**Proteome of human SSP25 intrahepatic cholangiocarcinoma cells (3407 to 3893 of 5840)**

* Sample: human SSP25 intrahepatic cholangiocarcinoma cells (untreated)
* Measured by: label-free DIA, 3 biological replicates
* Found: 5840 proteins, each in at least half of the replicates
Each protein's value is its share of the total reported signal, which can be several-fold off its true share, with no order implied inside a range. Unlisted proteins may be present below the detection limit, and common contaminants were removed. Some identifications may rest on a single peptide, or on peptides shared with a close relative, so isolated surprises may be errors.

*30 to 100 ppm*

| gene | description |
| --- | --- |
| A0A1W2PRB8 | Cofactor required for Sp1 transcriptional activation subunit 6 |
| ABCB7 | Iron-sulfur clusters transporter ABCB7, mitochondrial |
| ABCC2 | ATP-binding cassette sub-family C member 2 |
| ABHD14B | Putative protein-lysine deacylase ABHD14B |
| ABLIM1 | Actin-binding LIM protein 1 |
| ACAD10 | Acyl-CoA dehydrogenase family member 10 |
| ACY1 | Aminoacylase-1 |
| ADAM9 | Disintegrin and metalloproteinase domain-containing protein 9 |
| ADGRE5 | Adhesion G protein-coupled receptor E5 |
| AGO3 | Protein argonaute-3 |
| AIDA | Axin interactor, dorsalization-associated protein |
| ALG10/ALG10B | Dol-P-Glc:Glc(2)Man(9)GlcNAc(2)-PP-Dol alpha-1,2-glucosyltransferase |
| ALG9 | Alpha-1,2-mannosyltransferase ALG9 |
| AMFR | E3 ubiquitin-protein ligase AMFR |
| AMZ2 | Archaemetzincin-2 |
| ANAPC1 | Anaphase-promoting complex subunit 1 |
| ANAPC10 | Anaphase-promoting complex subunit 10 |
| ANAPC5 | Anaphase-promoting complex subunit 5 |
| ANKRD52 | Serine/threonine-protein phosphatase 6 regulatory ankyrin repeat subunit C |
| ARHGAP18 | Rho GTPase-activating protein 18 |
| ARHGEF11 | Rho guanine nucleotide exchange factor 11 |
| ARHGEF12 | Rho guanine nucleotide exchange factor 12 |
| ARL6IP1 | ADP-ribosylation factor-like protein 6-interacting protein 1 |
| ARL6IP5 | PRA1 family protein 3 |
| ARPP19 | cAMP-regulated phosphoprotein 19 |
| ASCC1 | Activating signal cointegrator 1 complex subunit 1 |
| ASCC2 | Activating signal cointegrator 1 complex subunit 2 |
| ASMTL | Probable bifunctional dTTP/UTP pyrophosphatase/methyltransferase protein |
| ATAD1 | Outer mitochondrial transmembrane helix translocase |
| ATG101 | Autophagy-related protein 101 |
| ATG5 | Autophagy protein 5 |
| ATG7 | Ubiquitin-like modifier-activating enzyme ATG7 |
| ATL2 | Atlastin-2 |
| ATN1 | Atrophin-1 |
| ATP11C | Phospholipid-transporting ATPase IG |
| ATP2B1 | Plasma membrane calcium-transporting ATPase 1 |
| ATP6V1D | V-type proton ATPase subunit D |
| ATRX | Transcriptional regulator ATRX |
| B3GALT6 | Beta-1,3-galactosyltransferase 6 |
| B3GAT3 | Galactosylgalactosylxylosylprotein 3-beta-glucuronosyltransferase 3 |
| BABAM1 | BRISC and BRCA1-A complex member 1 |
| BASP1 | Brain acid soluble protein 1 |
| BAZ1A | Bromodomain adjacent to zinc finger domain protein 1A |
| BCAM | Basal cell adhesion molecule |
| BCAP31 | B-cell receptor-associated protein 31 |
| BCKDK | Branched-chain alpha-ketoacid dehydrogenase kinase |
| BCL2L1 | Bcl-2-like protein 1 |
| BCS1L | Mitochondrial chaperone BCS1 |
| BMS1 | Ribosome biogenesis protein BMS1 homolog |
| BRD9 | Bromodomain-containing protein 9 |
| BRIX1 | Ribosome biogenesis protein BRX1 homolog |
| BROX | BRO1 domain-containing protein BROX |
| BTF3L4 | Transcription factor BTF3 homolog 4 |
| C19orf47 | Uncharacterized protein C19orf47 |
| CAMKK1 | Calcium/calmodulin-dependent protein kinase kinase 1 |
| CASP3 | Caspase-3 |
| CCAR1 | Cell division cycle and apoptosis regulator protein 1 |
| CCDC175 | Coiled-coil domain-containing protein 175 |
| CCDC9 | Coiled-coil domain-containing protein 9 |
| CD81 | CD81 antigen |
| CDCP1 | CUB domain-containing protein 1 |
| CDH13 | Cadherin-13 |
| CDK12 | Cyclin-dependent kinase 12 |
| CDK2AP1 | Cyclin-dependent kinase 2-associated protein 1 |
| CDK5 | Cyclin-dependent kinase 5 |
| CEP63 | Centrosomal protein of 63 kDa |
| CERT1 | Ceramide transfer protein |
| CHMP3 | Charged multivesicular body protein 3 |
| CHP1 | Calcineurin B homologous protein 1 |
| CHST3 | Carbohydrate sulfotransferase 3 |
| CIAO2B | Cytosolic iron-sulfur assembly component 2B |
| CLMP | CXADR-like membrane protein |
| CNNM4 | Metal transporter CNNM4 |
| CNOT2 | CCR4-NOT transcription complex subunit 2 |
| CNOT3 | CCR4-NOT transcription complex subunit 3 |
| CNTNAP1 | Contactin-associated protein 1 |
| COG3 | Conserved oligomeric Golgi complex subunit 3 |
| COMMD8 | COMM domain-containing protein 8 |
| COPS2 | COP9 signalosome complex subunit 2 |
| COPS7B | COP9 signalosome complex subunit 7b |
| COPS9 | COP9 signalosome complex subunit 9 |
| COQ3 | Ubiquinone biosynthesis O-methyltransferase, mitochondrial |
| COX6C | Cytochrome c oxidase subunit 6C |
| CPD | Carboxypeptidase D |
| CRTC2 | CREB-regulated transcription coactivator 2 |
| CRYBG1 | Beta/gamma crystallin domain-containing protein 1 |
| CSNK2B | Casein kinase II subunit beta |
| CTNNA2 | Catenin alpha-2 |
| CTSA | Lysosomal protective protein |
| CYB5A | Cytochrome b5 |
| CYP2S1 | Cytochrome P450 2S1 |
| DAG1 | Dystroglycan 1 |
| DCAKD | Dephospho-CoA kinase domain-containing protein |
| DCTN3 | Dynactin subunit 3 |
| DDX10 | Probable ATP-dependent RNA helicase DDX10 |
| DDX31 | RNA helicase |
| DECR2 | Peroxisomal 2,4-dienoyl-CoA reductase [(3E)-enoyl-CoA-producing] |
| DENND11 | DENN domain-containing protein 11 |
| DENND6A | Protein DENND6A |
| DERL2 | Derlin-2 |
| DESI1 | Desumoylating isopeptidase 1 |
| DIMT1 | Dimethyladenosine transferase |
| DMAC1 | Distal membrane-arm assembly complex protein 1 |
| DNAAF10 | Dynein axonemal assembly factor 10 |
| DNAJA3 | DnaJ homolog subfamily A member 3, mitochondrial |
| DNAJB11 | DnaJ homolog subfamily B member 11 |
| DNAJC2 | DnaJ homolog subfamily C member 2 |
| DNMBP | Dynamin-binding protein |
| DNPH1 | 5-hydroxymethyl-dUMP N-hydrolase |
| DR1 | Protein Dr1 |
| DTX3L | E3 ubiquitin-protein ligase DTX3L |
| ECSIT | Evolutionarily conserved signaling intermediate in Toll pathway, mitochondrial |
| EFL1 | Elongation factor-like GTPase 1 |
| EHHADH | Peroxisomal bifunctional enzyme |
| EHMT2 | Histone-lysine N-methyltransferase EHMT2 |
| EIF2B2 | Translation initiation factor eIF2B subunit beta |
| EIF2D | Eukaryotic translation initiation factor 2D |
| ELF1 | ETS-related transcription factor Elf-1 |
| ELP1 | Elongator complex protein 1 |
| ELP3 | Elongator complex protein 3 |
| ENTPD7 | Ectonucleoside triphosphate diphosphohydrolase 7 |
| EPN1 | Epsin-1 |
| ERC1 | ELKS/Rab6-interacting/CAST family member 1 |
| ERCC3 | General transcription and DNA repair factor IIH helicase/translocase subunit XPB |
| ERCC6L | DNA excision repair protein ERCC-6-like |
| ESF1 | ESF1 homolog |
| EVI5L | EVI5-like protein |
| FADD | FAS-associated death domain protein |
| FAF2 | FAS-associated factor 2 |
| FAM136A | Protein FAM136A |
| FAM234A | Protein FAM234A |
| FAM8A1 | Protein FAM8A1 |
| FAM95C | Family with sequence similarity 95 member C |
| FARP1 | FERM, ARHGEF and pleckstrin domain-containing protein 1 |
| FAT1 | Protocadherin Fat 1 |
| FDFT1 | Squalene synthase |
| FDXR | NADPH:adrenodoxin oxidoreductase, mitochondrial |
| FKBP15 | FK506-binding protein 15 |
| FN1 | Fibronectin |
| FN3KRP | Ketosamine-3-kinase |
| FRMD8 | FERM domain-containing protein 8 |
| GABPA | GA-binding protein alpha chain |
| GAK | Cyclin-G-associated kinase |
| GALNT7 | N-acetylgalactosaminyltransferase 7 |
| GDAP2 | Ganglioside-induced differentiation-associated protein 2 |
| GID8 | Glucose-induced degradation protein 8 homolog |
| GNA15 | Guanine nucleotide-binding protein subunit alpha-15 |
| GNAI1 | Guanine nucleotide-binding protein G(i) subunit alpha-1 |
| GORASP2 | Golgi reassembly-stacking protein 2 |
| GPATCH11 | G patch domain-containing protein 11 |
| GPN1 | GPN-loop GTPase 1 |
| GTF3C5 | General transcription factor 3C polypeptide 5 |
| GTPBP1 | GTP-binding protein 1 |
| GYS1 | Glycogen [starch] synthase, muscle |
| HACD1 | Very-long-chain (3R)-3-hydroxyacyl-CoA dehydratase 1 |
| HARS2 | Histidine--tRNA ligase, mitochondrial |
| HAUS5 | HAUS augmin-like complex subunit 5 |
| HAX1 | HCLS1-associated protein X-1 |
| HDHD5 | Haloacid dehalogenase-like hydrolase domain-containing 5 |
| HEATR1 | HEAT repeat-containing protein 1 |
| HIF1AN | Hypoxia-inducible factor 1-alpha inhibitor |
| HMGN2 | Non-histone chromosomal protein HMG-17 |
| HSD17B8 | (3R)-3-hydroxyacyl-CoA dehydrogenase |
| HSPB8 | Heat shock protein beta-8 |
| IDH3B | Isocitrate dehydrogenase [NAD] subunit beta, mitochondrial |
| IFT172 | Intraflagellar transport protein 172 homolog |
| IGSF8 | Immunoglobulin superfamily member 8 |
| IKBKB | Inhibitor of nuclear factor kappa-B kinase subunit beta |
| IMUP | Immortalization up-regulated protein |
| INTS11 | Integrator complex subunit 11 |
| INTS3 | Integrator complex subunit 3 |
| INTS5 | Integrator complex subunit 5 |
| IRF3 | Interferon regulatory factor 3 |
| ISCU | Iron-sulfur cluster assembly enzyme ISCU |
| ITPK1 | Inositol-tetrakisphosphate 1-kinase |
| ITPRID2 | Protein ITPRID2 |
| IWS1 | Protein IWS1 homolog |
| JMJD1C | Probable JmjC domain-containing histone demethylation protein 2C |
| JUN | Transcription factor Jun |
| JUP | Junction plakoglobin |
| KDM5B | Lysine-specific demethylase 5B |
| KDSR | 3-ketodihydrosphingosine reductase |
| KIF20A | Kinesin-like protein KIF20A |
| KIF20B | Kinesin-like protein KIF20B |
| KIFBP | KIF-binding protein |
| KLC4 | Kinesin light chain 4 |
| KNSTRN | Small kinetochore-associated protein |
| KNTC1 | Kinetochore-associated protein 1 |
| L3MBTL3 | Lethal(3)malignant brain tumor-like protein 3 |
| LAMP2 | Lysosome-associated membrane glycoprotein 2 |
| LARP7 | La-related protein 7 |
| LDAH | Lipid droplet-associated hydrolase |
| LLPH | Protein LLP homolog |
| LPIN3 | Phosphatidate phosphatase LPIN3 |
| LRCH3 | DISP complex protein LRCH3 |
| LRRC8D | Volume-regulated anion channel subunit LRRC8D |
| LRSAM1 | E3 ubiquitin-protein ligase LRSAM1 |
| LTN1 | E3 ubiquitin-protein ligase listerin |
| LUC7L3 | Luc7-like protein 3 |
| LYPLA2 | Acyl-protein thioesterase 2 |
| LYRM7 | Complex III assembly factor LYRM7 |
| MACROD1 | ADP-ribose glycohydrolase MACROD1 |
| MAGEA3 | Melanoma-associated antigen 3 |
| MAGT1 | Dolichyl-diphosphooligosaccharide--protein glycosyltransferase subunit MAGT1 |
| MAK16 | Protein MAK16 homolog |
| MAN2A1 | Alpha-mannosidase 2 |
| MAN2B1 | Lysosomal alpha-mannosidase |
| MANEA | Glycoprotein endo-alpha-1,2-mannosidase |
| MAP2 | Microtubule-associated protein 2 |
| MAP2K3 | Dual specificity mitogen-activated protein kinase kinase 3 |
| MAP3K7 | Mitogen-activated protein kinase kinase kinase 7 |
| MAPK9 | Mitogen-activated protein kinase 9 |
| MARCHF5 | E3 ubiquitin-protein ligase MARCHF5 |
| MARF1 | Meiosis regulator and mRNA stability factor 1 |
| MED1 | Mediator of RNA polymerase II transcription subunit 1 |
| MED13L | Mediator of RNA polymerase II transcription subunit 13-like |
| MED4 | Mediator of RNA polymerase II transcription subunit 4 |
| MEPCE | 7SK snRNA methylphosphate capping enzyme |
| METTL13 | eEF1A lysine and N-terminal methyltransferase |
| METTL16 | RNA N(6)-adenosine-methyltransferase METTL16 |
| METTL26 | Methyltransferase-like 26 |
| MFAP1 | Microfibrillar-associated protein 1 |
| MGAT4B | Alpha-1,3-mannosyl-glycoprotein 4-beta-N-acetylglucosaminyltransferase B |
| MICU1 | Calcium uptake protein 1, mitochondrial |
| MID1 | E3 ubiquitin-protein ligase Midline-1 |
| MIEN1 | Migration and invasion enhancer 1 |
| MLF2 | Myeloid leukemia factor 2 |
| MMGT1 | ER membrane protein complex subunit 5 |
| MNAT1 | CDK-activating kinase assembly factor MAT1 |
| MOSPD2 | Motile sperm domain-containing protein 2 |
| MPC2 | Mitochondrial pyruvate carrier 2 |
| MPDZ | Multiple PDZ domain protein |
| MPHOSPH8 | M-phase phosphoprotein 8 |
| MPV17L2 | Mpv17-like protein 2 |
| MRFAP1 | MORF4 family-associated protein 1 |
| MRPL14 | Large ribosomal subunit protein uL14m |
| MRPL24 | Large ribosomal subunit protein uL24m |
| MRPL27 | Large ribosomal subunit protein bL27m |
| MRPL28 | Large ribosomal subunit protein bL28m |
| MRPL34 | Large ribosomal subunit protein bL34m |
| MRPL55 | Large ribosomal subunit protein mL55 |
| MRPS17 | Small ribosomal subunit protein uS17m |
| MRPS33 | Small ribosomal subunit protein mS33 |
| MTERF4 | Transcription termination factor 4, mitochondrial |
| MTFMT | Methionyl-tRNA formyltransferase, mitochondrial |
| MTHFS | 5-formyltetrahydrofolate cyclo-ligase |
| MTIF2 | Translation initiation factor IF-2, mitochondrial |
| MTMR14 | Phosphatidylinositol-3,5-bisphosphate 3-phosphatase MTMR14 |
| MYL6B | Myosin light chain 6B |
| MYO1E | Unconventional myosin-Ie |
| NACC2 | Nucleus accumbens-associated protein 2 |
| NCAPG2 | Condensin-2 complex subunit G2 |
| NDUFA10 | NADH dehydrogenase [ubiquinone] 1 alpha subcomplex subunit 10, mitochondrial |
| NDUFA7 | NADH dehydrogenase [ubiquinone] 1 alpha subcomplex subunit 7 |
| NDUFAF5 | Arginine-hydroxylase NDUFAF5, mitochondrial |
| NDUFB8 | NADH dehydrogenase [ubiquinone] 1 beta subcomplex subunit 8, mitochondrial |
| NDUFV1 | NADH dehydrogenase [ubiquinone] flavoprotein 1, mitochondrial |
| NDUFV2 | NADH dehydrogenase [ubiquinone] flavoprotein 2, mitochondrial |
| NECAP1 | Adaptin ear-binding coat-associated protein 1 |
| NEDD4 | E3 ubiquitin-protein ligase NEDD4 |
| NEK1 | Serine/threonine-protein kinase Nek1 |
| NEK6 | Serine/threonine-protein kinase Nek6 |
| NEK7 | Serine/threonine-protein kinase Nek7 |
| NELFB | Negative elongation factor B |
| NELFE | Negative elongation factor E |
| NINJ1 | Ninjurin-1 |
| NIPBL | Nipped-B-like protein |
| NME3 | Nucleoside diphosphate kinase 3 |
| NNMT | Nicotinamide N-methyltransferase |
| NOC4L | Nucleolar complex protein 4 homolog |
| NOL11 | Nucleolar protein 11 |
| NQO2 | Ribosyldihydronicotinamide dehydrogenase [quinone] |
| NSD2 | Histone-lysine N-methyltransferase NSD2 |
| NSL1 | Kinetochore-associated protein NSL1 homolog |
| NSUN6 | tRNA (cytosine(72)-C(5))-methyltransferase NSUN6 |
| NT5DC1 | 5'-nucleotidase domain-containing protein 1 |
| NT5DC2 | 5'-nucleotidase domain-containing protein 2 |
| NUDCD2 | NudC domain-containing protein 2 |
| NUP160 | Nuclear pore complex protein Nup160 |
| OCC1 | Overexpressed in colon carcinoma 1 protein |
| OR5AC2 | Olfactory receptor 5AC2 |
| OS9 | Protein OS-9 |
| PALS1 | Protein PALS1 |
| PARG | Poly(ADP-ribose) glycohydrolase |
| PARP12 | Protein mono-ADP-ribosyltransferase PARP12 |
| PAWR | PRKC apoptosis WT1 regulator protein |
| PDE1C | Dual specificity calcium/calmodulin-dependent 3',5'-cyclic nucleotide phosphodiesterase 1C |
| PEDS1 | Plasmanylethanolamine desaturase 1 |
| PHF2 | Lysine-specific demethylase PHF2 |
| PHLDA2 | Pleckstrin homology-like domain family A member 2 |
| PIGG | GPI ethanolamine phosphate transferase 2, catalytic subunit |
| PIP4K2C | Phosphatidylinositol 5-phosphate 4-kinase type-2 gamma |
| PLEKHO2 | Pleckstrin homology domain-containing family O member 2 |
| PLK1 | Serine/threonine-protein kinase PLK1 |
| PLS1 | Plastin-1 |
| PLXNA1 | Plexin-A1 |
| PNN | Pinin |
| POLR1B | DNA-directed RNA polymerase I subunit RPA2 |
| POLR1F | DNA-directed RNA polymerase I subunit RPA43 |
| POLR1H | DNA-directed RNA polymerase I subunit RPA12 |
| PPAN | Suppressor of SWI4 1 homolog |
| PPL | Periplakin |
| PPM1B | Protein phosphatase 1B |
| PPP1CB | Serine/threonine-protein phosphatase PP1-beta catalytic subunit |
| PPP2R5E | Serine/threonine-protein phosphatase 2A 56 kDa regulatory subunit epsilon isoform |
| PPP3CA | Protein phosphatase 3 catalytic subunit alpha |
| PPP3CB | Serine/threonine-protein phosphatase 2B catalytic subunit beta isoform |
| PPP4C | Serine/threonine-protein phosphatase 4 catalytic subunit |
| PRIM2 | DNA primase large subunit |
| PRKACA | cAMP-dependent protein kinase catalytic subunit alpha |
| PRKAR1B | cAMP-dependent protein kinase type I-beta regulatory subunit |
| PRKD3 | Serine/threonine-protein kinase D3 |
| PRPS2 | Ribose-phosphate pyrophosphokinase 2 |
| PRR11 | Proline-rich protein 11 |
| PRR14 | Proline-rich protein 14 |
| PRRC2A | Protein PRRC2A |
| PRTFDC1 | Phosphoribosyltransferase domain-containing protein 1 |
| PSME2 | Proteasome activator complex subunit 2 |
| PSMG4 | Proteasome assembly chaperone 4 |
| PTGR2 | Prostaglandin reductase 2 |
| PTPRE | Receptor-type tyrosine-protein phosphatase epsilon |
| PTRH2 | Peptidyl-tRNA hydrolase 2, mitochondrial |
| PXK | PX domain-containing protein kinase-like protein |
| PYGO2 | Pygopus homolog 2 |
| PYM1 | Partner of Y14 and mago |
| PYROXD2 | Pyridine nucleotide-disulfide oxidoreductase domain-containing protein 2 |
| QSOX1 | Sulfhydryl oxidase 1 |
| RAB31 | Ras-related protein Rab-31 |
| RAB3GAP1 | Rab3 GTPase-activating protein catalytic subunit |
| RABGGTA | Geranylgeranyl transferase type-2 subunit alpha |
| RAD51AP2 | RAD51-associated protein 2 |
| RAD9A | Cell cycle checkpoint control protein RAD9A |
| RAF1 | RAF proto-oncogene serine/threonine-protein kinase |
| RAPH1 | Ras-associated and pleckstrin homology domains-containing protein 1 |
| RASA1 | Ras GTPase-activating protein 1 |
| RB1 | Retinoblastoma-associated protein |
| RBBP5 | Retinoblastoma-binding protein 5 |
| RBM33 | RNA-binding protein 33 |
| RBMS2 | RNA-binding motif, single-stranded-interacting protein 2 |
| RCL1 | RNA 3'-terminal phosphate cyclase-like protein |
| RETSAT | All-trans-retinol 13,14-reductase |
| RFC1 | Replication factor C subunit 1 |
| RGS10 | Regulator of G-protein signaling 10 |
| RHEB | GTP-binding protein Rheb |
| RIDA | 2-iminobutanoate/2-iminopropanoate deaminase |
| RIF1 | Telomere-associated protein RIF1 |
| RILPL2 | RILP-like protein 2 |
| RIOK2 | Serine/threonine-protein kinase RIO2 |
| RNASET2 | Ribonuclease T2 |
| RNF114 | E3 ubiquitin-protein ligase RNF114 |
| RNF214 | RING finger protein 214 |
| RPA3 | Replication protein A 14 kDa subunit |
| RPAP1 | RNA polymerase II-associated protein 1 |
| RPE | Ribulose-phosphate 3-epimerase |
| RPF1 | Ribosome production factor 1 |
| RPP25L | Ribonuclease P protein subunit p25-like protein |
| RPP38 | Ribonuclease P protein subunit p38 |
| RPUSD2 | Pseudouridylate synthase RPUSD2 |
| RPUSD3 | Mitochondrial mRNA pseudouridine synthase RPUSD3 |
| RREB1 | Ras-responsive element-binding protein 1 |
| RUSF1 | RUS family member 1 |
| RXRB | Retinoic acid receptor RXR-beta |
| SAAL1 | Protein SAAL1 |
| SAMHD1 | Deoxynucleoside triphosphate triphosphohydrolase SAMHD1 |
| SCFD2 | Sec1 family domain-containing protein 2 |
| SCLY | Selenocysteine lyase |
| SCPEP1 | Retinoid-inducible serine carboxypeptidase |
| SDF2 | Stromal cell-derived factor 2 |
| SEC24B | Protein transport protein Sec24B |
| SEC61B | Protein transport protein Sec61 subunit beta |
| SEMA4B | Semaphorin-4B |
| SEPTIN8 | Septin-8 |
| SH2D4A | SH2 domain-containing protein 4A |
| SHARPIN | Sharpin |
| SKIC2 | Superkiller complex protein 2 |
| SKIC8 | Superkiller complex protein 8 |
| SLBP | Histone RNA hairpin-binding protein |
| SLC12A2 | Solute carrier family 12 member 2 |
| SLC12A9 | Solute carrier family 12 member 9 |
| SLC25A11 | Mitochondrial 2-oxoglutarate/malate carrier protein |
| SLC25A20 | Mitochondrial carnitine/acylcarnitine carrier protein |
| SLC30A9 | Proton-coupled zinc antiporter SLC30A9, mitochondrial |
| SLC39A10 | Zinc transporter ZIP10 |
| SLC39A7 | Zinc transporter SLC39A7 |
| SLC4A7 | Anion exchange protein |
| SMAD4 | Mothers against decapentaplegic homolog 4 |
| SMARCD1 | SWI/SNF-related matrix-associated actin-dependent regulator of chromatin subfamily D member 1 |
| SMG8 | Nonsense-mediated mRNA decay factor SMG8 |
| SMURF2 | E3 ubiquitin-protein ligase SMURF2 |
| SNCA | Alpha-synuclein |
| SNTB2 | Beta-2-syntrophin |
| SNX27 | Sorting nexin-27 |
| SNX7 | Sorting nexin-7 |
| SNX8 | Sorting nexin-8 |
| SPAG7 | Sperm-associated antigen 7 |
| SPOUT1 | 28S rRNA (uridine-N(3))-methyltransferase |
| SRP19 | Signal recognition particle 19 kDa protein |
| SSR1 | Translocon-associated protein subunit alpha |
| STARD3NL | STARD3 N-terminal-like protein |
| STK17A | Serine/threonine-protein kinase 17A |
| STK4 | Serine/threonine-protein kinase 4 |
| STRBP | Spermatid perinuclear RNA-binding protein |
| STRIP1 | Striatin-interacting protein 1 |
| SUGP2 | SURP and G-patch domain-containing protein 2 |
| SULT1A1 | Sulfotransferase 1A1 |
| SYMPK | Symplekin |
| SYNE1 | Nesprin-1 |
| SYNGR2 | Synaptogyrin-2 |
| TANC2 | Protein TANC2 |
| TAOK2 | Serine/threonine-protein kinase TAO2 |
| TAPBP | Tapasin |
| TATDN1 | Deoxyribonuclease TATDN1 |
| TBC1D10B | TBC1 domain family member 10B |
| TBC1D23 | TBC1 domain family member 23 |
| TBCEL | Tubulin-specific chaperone cofactor E-like protein |
| TCEAL1 | Transcription elongation factor A protein-like 1 |
| TFAM | Transcription factor A, mitochondrial |
| TGFB1 | Transforming growth factor beta-1 proprotein |
| THOC5 | THO complex subunit 5 |
| THOC6 | THO complex subunit 6 |
| THYN1 | Thymocyte nuclear protein 1 |
| TIA1 | Cytotoxic granule associated RNA binding protein TIA1 |
| TIMM10B | Mitochondrial import inner membrane translocase subunit Tim10 B |
| TIMM13 | Mitochondrial import inner membrane translocase subunit Tim13 |
| TJAP1 | Tight junction-associated protein 1 |
| TLE5 | TLE family member 5 |
| TMBIM6 | Bax inhibitor 1 |
| TMEM106B | Transmembrane protein 106B |
| TMEM214 | Transmembrane protein 214 |
| TMEM256 | Transmembrane protein 256 |
| TMT1A | Thiol S-methyltransferase TMT1A |
| TPRKB | EKC/KEOPS complex subunit TPRKB |
| TRAPPC2L | Trafficking protein particle complex subunit 2-like protein |
| TRIM14 | Tripartite motif-containing protein 14 |
| TRIM21 | E3 ubiquitin-protein ligase TRIM21 |
| TRIM26 | Tripartite motif-containing protein 26 |
| TRIM3 | Tripartite motif-containing protein 3 |
| TRIM65 | E3 ubiquitin-protein ligase TRIM65 |
| TRMT1 | tRNA (guanine(26)-N(2))-dimethyltransferase |
| TRNT1 | CCA tRNA nucleotidyltransferase 1, mitochondrial |
| TRRAP | Transformation/transcription domain-associated protein |
| TRUB1 | Pseudouridylate synthase TRUB1 |
| TRUB2 | Pseudouridylate synthase TRUB2, mitochondrial |
| TSC22D4 | TSC22 domain family protein 4 |
| TSPAN9 | Tetraspanin-9 |
| TUT7 | Terminal uridylyltransferase 7 |
| TXNDC9 | Thioredoxin domain-containing protein 9 |
| TYMS | Thymidylate synthase |
| UACA | Uveal autoantigen with coiled-coil domains and ankyrin repeats |
| UBE2K | Ubiquitin-conjugating enzyme E2 K |
| UBL7 | Ubiquitin-like protein 7 |
| UBXN7 | UBX domain-containing protein 7 |
| UGCG | Ceramide glucosyltransferase |
| UNG | Uracil-DNA glycosylase |
| UPF3B | Regulator of nonsense transcripts 3B |
| UQCC3 | Ubiquinol-cytochrome-c reductase complex assembly factor 3 |
| UQCRQ | Cytochrome b-c1 complex subunit 8 |
| URGCP | Up-regulator of cell proliferation |
| USP16 | Ubiquitin carboxyl-terminal hydrolase 16 |
| USP22 | Ubiquitin carboxyl-terminal hydrolase 22 |
| USP25 | Ubiquitin carboxyl-terminal hydrolase 25 |
| USP36 | Ubiquitin carboxyl-terminal hydrolase 36 |
| UTP23 | rRNA-processing protein UTP23 homolog |
| UXS1 | UDP-glucuronic acid decarboxylase 1 |
| VCAN | Versican core protein |
| VMA22 | Vacuolar ATPase assembly protein VMA22 |
| VPS29 | Vacuolar protein sorting-associated protein 29 |
| VPS36 | Vacuolar protein-sorting-associated protein 36 |
| VPS41 | Vacuolar protein sorting-associated protein 41 homolog |
| VRK1 | Serine/threonine-protein kinase VRK1 |
| VRTN | Vertnin |
| VWA8 | von Willebrand factor A domain-containing protein 8 |
| WAC | WW domain-containing adapter protein with coiled-coil |
| WASHC2C | WASH complex subunit 2C |
| WBP11 | WW domain-binding protein 11 |
| WDR3 | WD repeat-containing protein 3 |
| WIPF2 | WAS/WASL-interacting protein family member 2 |
| XRCC1 | DNA repair protein XRCC1 |
| XXYLT1 | Xyloside xylosyltransferase 1 |
| YLPM1 | YLP motif-containing protein 1 |
| YTHDF3 | YTH domain-containing family protein 3 |
| ZFAND1 | AN1-type zinc finger protein 1 |
| ZFP36L1 | mRNA decay activator protein ZFP36L1 |
| ZNF207 | BUB3-interacting and GLEBS motif-containing protein ZNF207 |
| ZNF326 | DBIRD complex subunit ZNF326 |
| ZNF512 | Zinc finger protein 512 |
| ZZEF1 | Zinc finger ZZ-type and EF-hand domain-containing protein 1 |